**Plaur Urokinase plasminogen activator surface receptor, Mus musculus**

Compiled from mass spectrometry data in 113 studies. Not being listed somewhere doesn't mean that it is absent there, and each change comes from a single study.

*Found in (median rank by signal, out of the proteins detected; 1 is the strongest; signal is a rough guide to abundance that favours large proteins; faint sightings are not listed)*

* small cell lung cancer cells: no. 1100 of 5700 (1 study)
* urine: no. 370 of 580 (1 study)
* GT1-7 cells: no. 980 of 4200 (1 study)
* bone marrow-derived dendritic cells: no. 850 of 2900 (2 studies, 540 to 1200)
* pancreatic cancer cells: no. 1400 of 7100 (1 study)
* peritoneal macrophages: no. 1400 of 6800 (1 study)
* pancreatic cancer organoids: no. 1200 of 5100 (1 study)
* lung neutrophils: no. 1200 of 4200 (1 study)
* Hoxb8-derived neutrophils: no. 1100 of 3900 (1 study)
* femur: no. 1500 of 6200 (1 study)
* bone marrow neutrophils: no. 1300 of 4000 (3 studies, 1200 to 1400)
* pelvis: no. 1600 of 6100 (1 study)
* cultured microglia: no. 1800 of 7000 (1 study)
* forearm bone: no. 1700 of 6400 (1 study)
* J774A.1 cells: no. 1700 of 5900 (1 study)
* pulmonary artery smooth muscle cells: no. 1100 of 2200 (1 study)
* monocytic MDSCs: no. 1000 of 1900 (1 study)
* bone marrow inflammatory monocytes: no. 1900 of 6700 (1 study)
* synovial fluid cells: no. 1600 of 3100 (1 study)
* renal proximal tubule cells: no. 1300 of 2000 (1 study)
* bone marrow-derived dendritic cells (Mus musculus with Murine coronavirus): no. 1500 of 2600 (1 study)
* superior mesenteric artery: no. 1500 of 2400 (1 study)
* iKras PDAC cells: no. 2200 of 5100 (1 study)
* embryonic fibroblasts: no. 2700 of 6800 (10 studies, middle half 2100 to 3700)
* AML12 cells: no. 2500 of 5600 (2 studies, 1800 to 3100)
* kidney medullary cells: no. 2300 of 4200 (1 study)
* peritoneal exudate cells: no. 2400 of 4700 (1 study)
* glomerulus: no. 3100 of 7400 (2 studies, 2500 to 3700)
* colon epithelial cells: no. 2500 of 4700 (1 study)
* NCU10K cells: no. 2200 of 3600 (1 study)
* calvaria: no. 2500 of 4600 (1 study)
* blood myeloid cells: no. 2900 of 6000 (1 study)
* RAW264.7 cells: no. 3000 of 6200 (1 study)
* Neuro-2a cells: no. 3300 of 7200 (2 studies, 2200 to 4300)
* mast cells: no. 3300 of 6600 (1 study)
* Hepa 1-6 cells: no. 3200 of 6100 (2 studies, 1000 to 5400)
* mIMCD-3 cells: no. 3000 of 5100 (2 studies, 2800 to 3100)
* MEF cells: no. 3000 of 5100 (1 study)
* NIH-3T3 cells: no. 3500 of 6800 (3 studies, 1900 to 4300)
* CLU177 cells: no. 2800 of 4100 (1 study)
* lung: no. 3700 of 7400 (8 studies, middle half 3300 to 3900)
* immortalized bone marrow-derived macrophages: no. 3200 of 5100 (1 study)
* lung adenocarcinoma cells: no. 3400 of 5500 (1 study)
* bone marrow-derived macrophages: no. 3800 of 6600 (2 studies, 2000 to 5600)
* podocytes: no. 4100 of 7400 (1 study)
* BV-2 cells: no. 4400 of 8100 (1 study)
* MH22a cells: no. 3900 of 6300 (1 study)
* fibroblasts: no. 4500 of 7900 (1 study)
* lung fibroblasts: no. 4200 of 7100 (1 study)
* bone marrow: no. 4500 of 7600 (2 studies, 3100 to 5800)
* tenocytes: no. 4100 of 6200 (1 study)
* gonadal white adipocytes: no. 4800 of 7600 (1 study)
* muscle stem cells: no. 4500 of 6900 (1 study)
* brown adipose tissue: no. 5000 of 7900 (1 study)
* visceral adipose tissue: no. 5300 of 8700 (1 study)
* kidney glomerulus: no. 5500 of 8800 (1 study)
* subcutaneous adipose tissue: no. 5800 of 8700 (1 study)
* hepatoma cells: no. 6000 of 8600 (1 study)

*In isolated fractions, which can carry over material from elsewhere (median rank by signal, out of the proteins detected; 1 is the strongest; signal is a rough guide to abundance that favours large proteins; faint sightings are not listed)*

* bone marrow-derived dendritic cells, phagosomes: no. 130 of 2300 (1 study)
* prostate organoids, culture medium: no. 58 of 310 (1 study)
* embryonic fibroblasts, cell surface: no. 86 of 570 (1 study)
* K7M2 cells, extracellular vesicles: no. 120 of 700 (1 study)
* 8661 pancreatic cancer cells, culture medium: no. 240 of 2600 (1 study)
* dermal microvascular endothelial cells, extracellular vesicles: no. 360 of 3300 (1 study)
* bone marrow-derived macrophages, phagosomes: no. 290 of 2100 (1 study)
* pancreatic cancer cells, cell surface: no. 170 of 590 (1 study)
* E0771 LM2 cells, plasma membrane: no. 450 of 3300 (1 study)
* GT1-7 cells, light organelle pellet: no. 540 of 3500 (1 study)
* iKras PDAC cells, RNA-bound proteins (OOPS interface): no. 690 of 2600 (1 study)
* GT1-7 cells, mitochondria: no. 800 of 3400 (1 study)
* small intestinal epithelial cells, membranes: no. 1300 of 6400 (1 study)
* mesothelial cells, membranes: no. 1400 of 6000 (1 study)
* gonadal white adipocytes, culture medium: no. 1500 of 6900 (1 study)
* bone marrow, membranes: no. 2000 of 8500 (1 study)

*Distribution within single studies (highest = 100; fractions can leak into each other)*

* cultured microglia 100, BV-2 cells 13

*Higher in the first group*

* Myc knockout vs control, in splenic follicular B cells from mice, sorted and activated in culture with anti-IgM and IL-4 for 24 h: 3.3-fold (n=3)
* anti-CD40 (40 h) vs naive, in B cells purified from lymph nodes of adult C57BL/6 mice: 1.9-fold (n=3)
* anti-IgM (40 h) vs naive, in B cells purified from lymph nodes of adult C57BL/6 mice: 2.4-fold (n=3)
* Compound 27 Elovl1 inhibitor (5 days) vs vehicle, in cytoplasmic fraction of bone marrow cells from INR leukemic mice co-cultured with bone marrow endothelial cells: 2-fold (n=3)
* CD3/CD28 activation for 24 h vs non-stimulated, empty vector, in primary CD4+ T cells from mice transduced with an empty vector: quantified only in Control 24 h (n=4)
* CD3/CD28 activation for 48 h vs non-stimulated, empty vector, in primary CD4+ T cells from mice transduced with an empty vector: quantified only in Control 48 h (n=4)
* CD3/CD28 stimulation for 48 h vs not stimulated, Foxk1 knockout, in CD8+ T cells from wild-type mice: 2-fold (n=4)
* CYLD-deficient vs wild-type, day 3 of reprogramming, in mouse embryonic fibroblasts and early iPSC colonies during reprogramming with Yamanaka factors: 2.4-fold (n=3)
* Dmxl1 and Dmxl2 double knockout vs control sgRNA, in conditioned Opti-MEM medium (secretome) of doxycycline-induced Cas9 mouse embryonic fibroblasts: 7.1-fold (n=5)
* serum/LIF steady state vs 2iL ground state, in mouse E14Tg2a embryonic stem cells: quantified only in SL steady state (n=3)
* 2iL to serum/LIF for 1 day vs 2iL, in mouse E14Tg2a embryonic stem cells: quantified only in SL day 1 (n=3)
* 2iL to serum/LIF for 3 days vs 2iL, in mouse E14Tg2a embryonic stem cells: quantified only in SL day 3 (n=3)
* Elp3 knockout vs control, both with 50 nM rapamycin, in mouse EPP2 pancreatic cancer cells with doxycycline-induced Cas9: 2-fold (n=5)
* 50 nM rapamycin (40 h) vs DMSO in Elp3 knockout cells, in mouse EPP2 pancreatic cancer cells with doxycycline-induced Cas9: 1.6-fold (n=5)
* 6-AN/Cys@ZIF-8 (24 h) vs untreated, in mouse Hepa1-6 hepatoma cells: 5.4-fold (n=4)
* day 4 neutrophils vs day 0 progenitors, control cells, in neutrophils differentiated from mouse Hoxb8 cells for 4 days vs mouse Hoxb8 cell-derived progenitors, before differentiation: 7.2-fold (n=3)
* LPS (24 h) vs untreated, in wild type cells, in immortalized adult-derived mouse microglial (IMG) cells: 2-fold (n=3)
* LPS (6 h) vs untreated, in immortalised bone marrow-derived macrophages (iBMDM) from mice, control sgRNA: 1.7-fold (n=4)
* LPS (12 h) vs untreated, in immortalised bone marrow-derived macrophages (iBMDM) from mice, control sgRNA: 1.6-fold (n=4)
* LPS (6 h) vs untreated, in MARCKS knockout cells, in immortalized mouse macrophages with CRISPR MARCKS knockout: 15-fold (n=3)
* wild-type Citrobacter rodentium infection vs uninfected, in intestinal epithelial cells isolated from the colon of mice: 1.7-fold (n=2)
* sepsis-associated acute kidney injury vs sepsis without kidney injury, both 24 h after LPS, in kidney of adult male C57BL/6 mice: 2-fold (n=6)
* Slc33a1 knockout with empty vector vs Slc33a1 cDNA add-back, in Slc33a1 knockout KPK mouse lung cancer cells: 1.4-fold (n=3)
* CDAHFD vs regular chow, in liver of mice: quantified only in CDAHFD (n=6)
* low arginine vs normal arginine medium, both with DMSO, in mouse MBEC4 brain microvascular endothelial cells: 1.6-fold (n=3)
* low arginine vs normal arginine medium, both with GCN2iB, in mouse MBEC4 brain microvascular endothelial cells: 1.7-fold (n=3)
* osmotic stress (sucrose 450 mosm/L, 24 h) vs control medium, both mock transfected, in mouse embryonic fibroblast (MEF) cells: 3.3-fold (n=5)
* osmotic stress (sucrose 450 mosm/L, 24 h) vs control medium, both Bpgm knockdown, in mouse embryonic fibroblast (MEF) cells: 2.6-fold (n=5)
* valinomycin vs vehicle, in mouse NIH-3T3 fibroblasts: quantified only in Valinomycin (n=3)
* cerulein-induced acute pancreatitis vs sham, in pancreas of mice: quantified only in AP (n=6)
* siRNA knockdown vs negative control siRNA, in cultured NG2-positive pericytes from mouse skin: 2.1-fold (n=3)
* doxycycline-induced ERG expression vs untreated, in secreted proteins in conditioned medium of mouse prostate organoids carrying a doxycycline-inducible ERG vector: 2.2-fold (n=4)
* IFN-γ and LPS (24 h) vs untreated, in mouse RAW264.7 macrophage cell line: 160-fold (n=3, technical repeats)
* imiquimod with vehicle gel vs vehicle gel only, in back skin of adult mice: 2.1-fold (n=6)
* pathogenic Th2 (TSLP + anti-GITR) vs classical Th2 polarisation, in HDAC1 knockout cells, in in vitro polarised CD4+ T cells from spleen and lymph nodes of mice: 3.4-fold (n=4)

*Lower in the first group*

* trametinib plus nintedanib (3 days) vs untreated, in secreted proteins in concentrated culture supernatant of mouse 9091 pancreatic cancer cells: 5.7-fold (n=3)
* trametinib plus nintedanib (7 days) vs untreated, in secreted proteins in concentrated culture supernatant of mouse 9091 pancreatic cancer cells: 5.6-fold (n=3)
* anti-IgM + anti-CD40 + IL-4 (40 h) vs naive, in B cells purified from lymph nodes of adult C57BL/6 mice: 5.3-fold (n=3)
* FOXK1 overexpression vs empty vector, both activated with CD3/CD28 for 24 h, in primary CD4+ T cells from mice transduced with a Foxk1 vector vs primary CD4+ T cells from mice transduced with an empty vector: 2.1-fold (n=4)
* day 3 vs day 0 of reprogramming, wild-type, in mouse embryonic fibroblasts and early iPSC colonies during reprogramming with Yamanaka factors: 2-fold (n=3)
* Clpp knockout vs control, both with non-targeting siRNA, in immortalized mouse embryonic fibroblasts: quantified only in control (n=3)
* Clpp knockout plus Lonp1 knockdown vs control, in immortalized mouse embryonic fibroblasts: quantified only in control (n=3)
* wild-type LSD1 rescue vs Lsd1 knockout, in mouse CCE embryonic stem cells: 1.7-fold (n=4)
* catalytic-mutant LSD1 (A540E/K662A) rescue vs Lsd1 knockout, in mouse CCE embryonic stem cells: 1.9-fold (n=4)
* Lrrc58 siRNA B vs scramble siRNA, in primary hepatocytes isolated from mouse liver, cultured: 1.9-fold (n=5)
* Coxiella burnetii infection vs uninfected, in extracellular vesicles from J774 mouse macrophage cultures: 2.4-fold
* Cideb ASO vs control ASO, both on CDAHFD, in liver of mice fed a choline-deficient, L-amino acid-defined, high-fat diet: 1.8-fold (n=6)
* BB94 vs DMSO, in conditioned medium of cultured pancreatic cancer cells derived from KPCP mouse tumors: 1.7-fold (n=3)
* cligosiban vs vehicle gel, both with imiquimod, in back skin of adult mice: 1.9-fold (n=6)
* anti-IL-17RA antibody vs vehicle gel, both with imiquimod, in back skin of adult mice: 1.7-fold (n=6)
* smooth muscle-specific LRP1 knockout vs wild type, in superior mesenteric artery of 14-week-old mice: quantified only in wild type (n=4)

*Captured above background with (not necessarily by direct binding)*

* FZD4-BioID pull-down vs GFP-BioID pull-down, in streptavidin pull-downs of V5-FZD4-BioID from mouse bEnd.3 brain endothelial cells vs streptavidin pull-downs of GFP-BioID from mouse bEnd.3 brain endothelial cells: quantified only in FZD4 bait (n=2)

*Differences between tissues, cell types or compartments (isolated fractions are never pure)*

* lung vs liver, ZT7, in Mus musculus nuclear extract: quantified only in Lung ZT7 (n=3)
* lung vs liver, ZT10, in Mus musculus nuclear extract: quantified only in Lung ZT10 (n=3)